Title: gltP – Probable proton/glutamate-aspartate symporter, Pseudomonas putida [Q88RJ2]

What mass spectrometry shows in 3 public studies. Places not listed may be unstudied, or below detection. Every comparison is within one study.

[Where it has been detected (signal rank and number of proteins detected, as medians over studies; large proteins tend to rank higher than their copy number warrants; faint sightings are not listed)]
cultured cells  #1100 of 2600 (2 studies, 860 to 1300)

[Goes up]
isoprenol vs no isoprenol [Pseudomonas putida KT2440 strain HGL0496 cultured in M9 glucose medium]: quantified only in 0496 isoprenol (n=3)
isoprenol vs no isoprenol [Pseudomonas putida KT2440 strain HGL0500 cultured in M9 glucose medium]: quantified only in 0500 isoprenol (n=3)
isoprenol vs no isoprenol [Pseudomonas putida KT2440 strain HGL0638 cultured in M9 glucose medium]: 9.6x (n=3)

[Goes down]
0.2 mM NaF vs no NaF in crcB deletion [Pseudomonas putida KT2440 cells in early exponential growth]: 2.3x (n=3)